== (3-Carboxypropyl)trimethylammonium ==

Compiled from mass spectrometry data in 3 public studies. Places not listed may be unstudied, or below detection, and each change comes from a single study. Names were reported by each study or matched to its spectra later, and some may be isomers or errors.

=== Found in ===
heart (Mus musculus)  1 study
cultured cells (Prochlorococcus marinus)  1 study
surface seawater (microbial community)  1 study
deep chlorophyll maximum (microbial community)  1 study